== Homo sapiens Histone acetyltransferase KAT2B (KAT2B) [Q92831] ==

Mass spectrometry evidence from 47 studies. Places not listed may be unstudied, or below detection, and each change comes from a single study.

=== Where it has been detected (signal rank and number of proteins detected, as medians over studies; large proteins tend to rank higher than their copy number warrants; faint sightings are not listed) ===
- tumor interstitial fluid: rank 200 of 2200 (1 study)
- melanoma cells: rank 1300 of 7400 (1 study)
- SEM cells: rank 1900 of 8100 (1 study)
- iPSC-derived neural stem cells (Homo sapiens with Zika virus): rank 980 of 1500 (1 study)
- iPSC-derived neural stem cells: rank 1000 of 1500 (1 study)
- heart left ventricle: rank 1400 of 2500 (1 study)
- CD4+CCR6+ T cells: rank 2600 of 5000 (1 study)
- WM239A cells: rank 3900 of 7200 (1 study)
- cardiac organoids: rank 3800 of 6600 (1 study)
- iPSC-derived neuronal cells: rank 4300 of 7600 (1 study)
- HUVEC: rank 4000 of 6500 (1 study)
- ARPE-19 cells: rank 4500 of 8300 (1 study)
- bone marrow plasma cells: rank 3900 of 5900 (1 study)
- iPSC-derived retinal pigment epithelium: rank 4500 of 7600 (1 study)
- medulloblastoma: rank 4800 of 7700 (2 studies, 4000 to 5500)
- Merkel cell carcinoma xenograft tumor (Homo sapiens with Mus musculus): rank 5600 of 11000 (1 study)
- SW620 cells: rank 4800 of 7200 (1 study)
- HEK293T cells: rank 5300 of 8600 (2 studies, 4300 to 6200)
- OCI-Ly1 cells: rank 5100 of 7900 (1 study)
- HCT116 cells: rank 5500 of 9000 (1 study)
- Flp-In T-REx 293 cells: rank 5400 of 8300 (1 study)
- medulloblastoma tumor: rank 5600 of 8300 (1 study)
- iPSC-derived neural cells: rank 5600 of 8300 (1 study)
- HEK293 cells: rank 5800 of 8900 (3 studies, 3300 to 6200)
- iPSC-derived macrophages: rank 6100 of 9100 (1 study)
- T-REx-293 cells: rank 6100 of 8900 (1 study)
- PC-3 cells: rank 6100 of 9000 (1 study)
- SK-MEL-28 cells: rank 7300 of 11000 (1 study)

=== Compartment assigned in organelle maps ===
- nucleus: NCI-H1568 cells, NCI-H1975 cells, NCI-H2009 cells, NCI-H727 cells

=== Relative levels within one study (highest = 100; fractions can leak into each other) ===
- BT-549 cells 100, MCF7 cells 93, HCC1569 cells 72, SK-BR-3 cells 71, down to HCC1954 cells 40
- MCF7 cells 100, CAL-51 cells 100, HCC1419 cells 95, T47D cells 75, down to SUM149PT cells 42
- TALL-104 cells 100, CCRF-HSB-2 cells 49, ALL-SIL cells 45, COG-LL-319h cells 43, down to P12-ICHIKAWA cells 14

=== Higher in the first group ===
- human neural stem cells differentiated in culture for 14 days vs human neural stem cells in culture; 14 days of differentiation (PBS) vs undifferentiated: 1.6x (n=3)
- FACS-sorted erythroid cells from in vitro differentiation of human CD34+ hematopoietic stem and progenitor cells; polychromatophilic stage vs late basophilic stage: 1.5x (n=4)
- human GSC456 glioblastoma stem cells; YRDC knockdown vs control knockdown, both in high threonine medium: 1.3x (n=4)
- human HEK293T cells; chronic heat stress 39 °C for 4 days vs 37 °C, wild type: 1.6x (n=3)
- human HEK293T cells; chronic heat stress 39 °C for 4 days vs 37 °C, Hsp90α knockout: 2.7x (n=3)
- human HEK293T cells; chronic heat stress 39 °C for 4 days vs 37 °C, Hsp90β knockout: 1.9x (n=3)
- human JMSU1 bladder cancer cells; erdafitinib-resistant vs parental: 1.7x (n=3)
- human MDA-MB-231 breast cancer cells; palbociclib (7 days) vs DMSO, in serum-containing medium: 1.7x (n=2)
- human MDA-MB-231 breast cancer cells; palbociclib (7 days) vs DMSO, serum-free medium for the last 24 h: 1.7x (n=3)
- human ReNcell neural stem cells differentiated into neurons; day 8 vs day 0 of neuronal induction, 3D culture: 1.4x (n=2)
- human ReNcell neural stem cells differentiated into neurons; day 18 vs day 0 of neuronal induction, 3D culture: 1.4x (n=2)

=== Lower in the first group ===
- primary B cells isolated from human peripheral blood and cultured; EBV infection (2 days) vs uninfected: 1.8x (n=3)
- primary B cells isolated from human peripheral blood and cultured; EBV infection (4 days) vs uninfected: 1.5x (n=3)
- human HEK293 wild-type cells; hypoxia (1% O2, 1 week) vs normoxia (21% O2): 2.1x (n=3)
- human induced pluripotent stem cells 201B7 vs human dermal fibroblasts HDF1388 in culture; iPSC 201B7 vs parental dermal fibroblasts: quantified only in Fibroblasts (n=3)
- human induced pluripotent stem cell-derived retinal pigment epithelium monolayers; 12 h after enzymatic dissociation vs undissociated monolayer: 1.5x (n=3)
- human induced pluripotent stem cell-derived retinal pigment epithelium monolayers; 48 h after enzymatic dissociation vs undissociated monolayer: 1.5x (n=3)
- human RH-1 Ewing sarcoma cells with doxycycline-inducible EWSR1-FLI1 shRNA; doxycycline-induced EWSR1-FLI1 knockdown vs untreated: 2.8x (n=3)
- in vitro differentiated human SGBS adipocytes; 10 µM TBBPA vs DMSO (8 days): quantified only in DMSO 8 days (n=4)

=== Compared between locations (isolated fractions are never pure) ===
- Homo sapiens CD4+ T cells; nucleus vs cytosol, resting cells: 7.8x higher (n=3)

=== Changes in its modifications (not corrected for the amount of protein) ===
- Y729 tyrosine phosphorylation (Q92831): human HBL1 B-cell lymphoma cells; CSK inhibitor (15 min) vs DMSO: 1.7x lower (n=3)